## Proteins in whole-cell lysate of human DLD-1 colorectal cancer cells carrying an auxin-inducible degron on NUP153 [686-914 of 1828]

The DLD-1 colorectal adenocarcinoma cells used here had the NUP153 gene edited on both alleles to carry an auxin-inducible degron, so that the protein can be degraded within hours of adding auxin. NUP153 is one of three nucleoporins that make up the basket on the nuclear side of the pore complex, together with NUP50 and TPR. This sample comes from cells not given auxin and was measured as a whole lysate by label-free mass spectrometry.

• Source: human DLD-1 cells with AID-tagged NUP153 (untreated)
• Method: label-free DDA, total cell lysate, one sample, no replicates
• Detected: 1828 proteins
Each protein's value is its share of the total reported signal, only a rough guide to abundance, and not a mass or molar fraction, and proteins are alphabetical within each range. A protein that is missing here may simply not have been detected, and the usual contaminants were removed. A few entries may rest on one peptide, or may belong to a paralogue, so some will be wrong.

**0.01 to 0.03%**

| gene name | protein |
| --- | --- |
| ABCD3 | ATP-binding cassette sub-family D member 3 |
| ACTR1A | Alpha-centractin |
| AIMP2 | Aminoacyl tRNA synthase complex-interacting multifunctional protein 2 |
| ANP32E | Acidic leucine-rich nuclear phosphoprotein 32 family member E |
| AP1B1 | AP-1 complex subunit beta-1 |
| AP1G1 | AP-1 complex subunit gamma-1 |
| AP2A1 | AP-2 complex subunit alpha-1 |
| AP2A2 | AP-2 complex subunit alpha-2 |
| ARID1A | AT-rich interactive domain-containing protein 1A |
| ARPC5 | Actin-related protein 2/3 complex subunit 5 |
| ARPC5L | Actin-related protein 2/3 complex subunit 5-like protein |
| ASPH | Aspartyl/asparaginyl beta-hydroxylase |
| ATAD3A | ATPase family AAA domain-containing protein 3A |
| ATP13A1 | Endoplasmic reticulum transmembrane helix translocase |
| BCCIP | BRCA2 and CDKN1A-interacting protein |
| BOP1 | Ribosome biogenesis protein BOP1 |
| BRIX1 | Ribosome biogenesis protein BRX1 homolog |
| CAPZA2 | F-actin-capping protein subunit alpha-2 |
| CBX1 | Chromobox protein homolog 1 |
| CCAR1 | Cell division cycle and apoptosis regulator protein 1 |
| CD2AP | CD2-associated protein |
| CD59 | CD59 glycoprotein |
| CDK1 | Cyclin-dependent kinase 1 |
| CFL2 | Cofilin-2 |
| CHD4 | Chromodomain-helicase-DNA-binding protein 4 |
| CHERP | Calcium homeostasis endoplasmic reticulum protein |
| CHTOP | Chromatin target of PRMT1 protein |
| CKAP5 | Cytoskeleton-associated protein 5 |
| CLPX | ATP-dependent clpX-like chaperone, mitochondrial |
| CNP | 2',3'-cyclic-nucleotide 3'-phosphodiesterase |
| CPSF6 | Cleavage and polyadenylation specificity factor subunit 6 |
| CSNK2B | Casein kinase II subunit beta |
| CSRP1 | Cysteine and glycine-rich protein 1 |
| CSTF2 | Cleavage stimulation factor subunit 2 |
| CUL3 | Cullin-3 |
| DBNL | Drebrin-like protein |
| DCTN1 | Dynactin subunit 1 |
| DDX18 | ATP-dependent RNA helicase DDX18 |
| DDX39A | ATP-dependent RNA helicase DDX39A |
| DDX6 | Probable ATP-dependent RNA helicase DDX6 |
| DHCR7 | 7-dehydrocholesterol reductase |
| DIS3 | Exosome complex exonuclease RRP44 |
| DLAT | Dihydrolipoyllysine-residue acetyltransferase component of pyruvate dehydrogenase complex, mitochondrial |
| DNAJA2 | DnaJ homolog subfamily A member 2 |
| DNAJA3 | DnaJ homolog subfamily A member 3, mitochondrial |
| DNAJB11 | DnaJ homolog subfamily B member 11 |
| DNAJC9 | DnaJ homolog subfamily C member 9 |
| DNM2 | Dynamin-2 |
| DPY30 | Protein dpy-30 homolog |
| DYNC1LI1 | Cytoplasmic dynein 1 light intermediate chain 1 |
| DYNLL1 | Dynein light chain 1, cytoplasmic |
| EBNA1BP2 | Probable rRNA-processing protein EBP2 |
| EDC4 | Enhancer of mRNA-decapping protein 4 |
| EDF1 | Endothelial differentiation-related factor 1 |
| EEF1A2 | Elongation factor 1-alpha 2 |
| EIF2S3 | Eukaryotic translation initiation factor 2 subunit 3 |
| EIF4E | Eukaryotic translation initiation factor 4E |
| EIF5A | Eukaryotic translation initiation factor 5A-1 |
| ELAC2 | Zinc phosphodiesterase ELAC protein 2 |
| EMC1 | ER membrane protein complex subunit 1 |
| EMG1 | Ribosomal RNA small subunit methyltransferase NEP1 |
| ENDOD1 | Endonuclease domain-containing 1 protein |
| EWSR1 | RNA-binding protein EWS |
| F11R | Junctional adhesion molecule A |
| FAM98B | Protein FAM98B |
| FLII | Protein flightless-1 homolog |
| FTSJ3 | pre-rRNA 2'-O-ribose RNA methyltransferase FTSJ3 |
| FXR1 | RNA-binding protein FXR1 |
| GGH | Gamma-glutamyl hydrolase |
| GIPC1 | PDZ domain-containing protein GIPC1 |
| GNL3 | Guanine nucleotide-binding protein-like 3 |
| GRWD1 | Glutamate-rich WD repeat-containing protein 1 |
| GTF2I | General transcription factor II-I |
| H1-3 | Histone H1.3 |
| HACD3 | Very-long-chain (3R)-3-hydroxyacyl-CoA dehydratase 3 |
| HARS1 | Histidine--tRNA ligase, cytoplasmic |
| HEATR1 | HEAT repeat-containing protein 1 |
| HNRNPUL1 | Heterogeneous nuclear ribonucleoprotein U-like protein 1 |
| HSPA14 | Heat shock 70 kDa protein 14 |
| IGF2BP2 | Insulin-like growth factor 2 mRNA-binding protein 2 |
| ILKAP | Integrin-linked kinase-associated serine/threonine phosphatase 2C |
| JPT2 | Jupiter microtubule associated homolog 2 |
| KPNA3 | Importin subunit alpha-4 |
| KPNA4 | Importin subunit alpha-3 |
| LAD1 | Ladinin-1 |
| LGALS3BP | Galectin-3-binding protein |
| LGALS8 | Galectin-8 |
| LIG3 | DNA ligase 3 |
| LMAN2 | Vesicular integral-membrane protein VIP36 |
| LMO7 | LIM domain only protein 7 |
| LRRFIP1 | Leucine-rich repeat flightless-interacting protein 1 |
| MAGT1 | Dolichyl-diphosphooligosaccharide--protein glycosyltransferase subunit MAGT1 |
| MCCC2 | Methylcrotonoyl-CoA carboxylase beta chain, mitochondrial |
| METAP2 | Methionine aminopeptidase 2 |
| MRTO4 | mRNA turnover protein 4 homolog |
| MTHFD2 | Bifunctional methylenetetrahydrofolate dehydrogenase/cyclohydrolase, mitochondrial |
| MVP | Major vault protein |
| MYH10 | Myosin-10 |
| MYH14 | Myosin-14 |
| NAT10 | RNA cytidine acetyltransferase |
| NCAPH | Condensin complex subunit 2 |
| NCBP1 | Nuclear cap-binding protein subunit 1 |
| NCKAP1 | Nck-associated protein 1 |
| NDUFV1 | NADH dehydrogenase [ubiquinone] flavoprotein 1, mitochondrial |
| NMT1 | Glycylpeptide N-tetradecanoyltransferase 1 |
| NOC2L | Nucleolar complex protein 2 homolog |
| NOP2 | 28S rRNA (cytosine(4447)-C(5))-methyltransferase |
| NUMA1 | Nuclear mitotic apparatus protein 1 |
| NUP155 | Nuclear pore complex protein Nup155 |
| NUP210 | Nuclear pore membrane glycoprotein 210 |
| P4HA1 | Prolyl 4-hydroxylase subunit alpha-1 |
| PAK2 | Serine/threonine-protein kinase PAK 2 |
| PAPSS2 | Bifunctional 3'-phosphoadenosine 5'-phosphosulfate synthase 2 |
| PDCD11 | Protein RRP5 homolog |
| PES1 | Pescadillo homolog |
| PFDN2 | Prefoldin subunit 2 |
| PFKL | ATP-dependent 6-phosphofructokinase, liver type |
| PFKM | ATP-dependent 6-phosphofructokinase, muscle type |
| PLOD3 | Multifunctional procollagen lysine hydroxylase and glycosyltransferase LH3 |
| PLS1 | Plastin-1 |
| PNN | Pinin |
| PODXL | Podocalyxin |
| POF1B | Protein POF1B |
| POLR1C | DNA-directed RNA polymerases I and III subunit RPAC1 |
| POLR2A | DNA-directed RNA polymerase II subunit RPB1 |
| PPM1G | Protein phosphatase 1G |
| PPP1CA | Serine/threonine-protein phosphatase PP1-alpha catalytic subunit |
| PRKAR1A | cAMP-dependent protein kinase type I-alpha regulatory subunit |
| PRKAR2A | cAMP-dependent protein kinase type II-alpha regulatory subunit |
| PRKRA | Interferon-inducible double-stranded RNA-dependent protein kinase activator A |
| PRPF4 | U4/U6 small nuclear ribonucleoprotein Prp4 |
| PRPF6 | Pre-mRNA-processing factor 6 |
| PRPS2 | Ribose-phosphate pyrophosphokinase 2 |
| PSIP1 | PC4 and SFRS1-interacting protein |
| PYCR2 | Pyrroline-5-carboxylate reductase 2 |
| RAB10 | Ras-related protein Rab-10 |
| RAB1B | Ras-related protein Rab-1B |
| RAB2A | Ras-related protein Rab-2A |
| RAD50 | DNA repair protein RAD50 |
| RBM22 | Pre-mRNA-splicing factor RBM22 |
| RBM3 | RNA-binding protein 3 |
| RDX | Radixin |
| RECQL | ATP-dependent DNA helicase Q1 |
| RFC3 | Replication factor C subunit 3 |
| RFC4 | Replication factor C subunit 4 |
| RNPS1 | RNA-binding protein with serine-rich domain 1 |
| ROCK2 | Rho-associated protein kinase 2 |
| RPA2 | Replication protein A 32 kDa subunit |
| RPA3 | Replication protein A 14 kDa subunit |
| RPL22L1 | Ribosomal protein eL22-like |
| RPL37A | Large ribosomal subunit protein eL43 |
| RRP1B | Ribosomal RNA processing protein 1 homolog B |
| SAFB | Scaffold attachment factor B1 |
| SCRIB | Protein scribble homolog |
| SEC16A | Protein transport protein Sec16A |
| SEC23A | Protein transport protein Sec23A |
| SEC24C | Protein transport protein Sec24C |
| SEC61B | Protein transport protein Sec61 subunit beta |
| SF3A2 | Splicing factor 3A subunit 2 |
| SF3B6 | Splicing factor 3B subunit 6 |
| SHMT1 | Serine hydroxymethyltransferase, cytosolic |
| SLC16A1 | Monocarboxylate transporter 1 |
| SMARCA5 | SWI/SNF-related matrix-associated actin-dependent regulator of chromatin subfamily A member 5 |
| SMARCC1 | SWI/SNF complex subunit SMARCC1 |
| SNRNP70 | U1 small nuclear ribonucleoprotein 70 kDa |
| SNRPA1 | U2 small nuclear ribonucleoprotein A' |
| SNRPC | U1 small nuclear ribonucleoprotein C |
| SNRPD1 | Small nuclear ribonucleoprotein Sm D1 |
| SNW1 | SNW domain-containing protein 1 |
| SON | Protein SON |
| SRP72 | Signal recognition particle subunit SRP72 |
| SRSF11 | Serine/arginine-rich splicing factor 11 |
| SRSF2 | Serine/arginine-rich splicing factor 2 |
| STT3B | Dolichyl-diphosphooligosaccharide--protein glycosyltransferase subunit STT3B |
| SUPT5H | Transcription elongation factor SPT5 |
| SYMPK | Symplekin |
| TACSTD2 | Tumor-associated calcium signal transducer 2 |
| TBL1XR1 | F-box-like/WD repeat-containing protein TBL1XR1 |
| TBL3 | Transducin beta-like protein 3 |
| TNS4 | Tensin-4 |
| TOR1AIP1 | Torsin-1A-interacting protein 1 |
| TRMT112 | Multifunctional methyltransferase subunit TRM112-like protein |
| TUBB3 | Tubulin beta-3 chain |
| TWF2 | Twinfilin-2 |
| U2AF2 | Splicing factor U2AF 65 kDa subunit |
| UBAP2L | Ubiquitin-associated protein 2-like |
| UBTF | Nucleolar transcription factor 1 |
| UCHL5 | Ubiquitin carboxyl-terminal hydrolase isozyme L5 |
| USP10 | Ubiquitin carboxyl-terminal hydrolase 10 |
| VASP | Vasodilator-stimulated phosphoprotein |
| WDR12 | Ribosome biogenesis protein WDR12 |
| WDR5 | WD repeat-containing protein 5 |
| WDR77 | Methylosome protein WDR77 |
| ZC3H14 | Zinc finger CCCH domain-containing protein 14 |
| ZC3HAV1 | Zinc finger CCCH-type antiviral protein 1 |
| ZNF326 | DBIRD complex subunit ZNF326 |
| ZYX | Zyxin |

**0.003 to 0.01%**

| gene name | name |
| --- | --- |
| ACOX1 | Peroxisomal acyl-coenzyme A oxidase 1 |
| ARPC1A | Actin-related protein 2/3 complex subunit 1A |
| BCAS2 | Pre-mRNA-splicing factor SPF27 |
| BUD31 | Protein BUD31 homolog |
| COPG2 | Coatomer subunit gamma-2 |
| FHL2 | Four and a half LIM domains protein 2 |
| FTH1 | Ferritin heavy chain |
| HP1BP3 | Heterochromatin protein 1-binding protein 3 |
| HTATSF1 | 17S U2 SnRNP complex component HTATSF1 |
| IGF2BP3 | Insulin-like growth factor 2 mRNA-binding protein 3 |
| IGF2R | Cation-independent mannose-6-phosphate receptor |
| KLC1 | Kinesin light chain 1 |
| LSR | Lipolysis-stimulated lipoprotein receptor |
| MRPS9 | Small ribosomal subunit protein uS9m |
| MTDH | Protein LYRIC |
| NCAPG | Condensin complex subunit 3 |
| NUP133 | Nuclear pore complex protein Nup133 |
| NUP205 | Nuclear pore complex protein Nup205 |
| OCLN | Occludin |
| PACSIN2 | Protein kinase C and casein kinase substrate in neurons protein 2 |
| PAFAH1B1 | Platelet-activating factor acetylhydrolase IB subunit beta |
| PPIH | Peptidyl-prolyl cis-trans isomerase H |
| PPP1R12A | Protein phosphatase 1 regulatory subunit 12A |
| PQBP1 | Polyglutamine-binding protein 1 |
| PXN | Paxillin |
| RBM17 | Splicing factor 45 |
| RHOG | Rho-related GTP-binding protein RhoG |
| RRS1 | Ribosome biogenesis regulatory protein homolog |
| SHTN1 | Shootin-1 |
| SNRPB2 | U2 small nuclear ribonucleoprotein B'' |
| TIMM13 | Mitochondrial import inner membrane translocase subunit Tim13 |
| ZNF207 | BUB3-interacting and GLEBS motif-containing protein ZNF207 |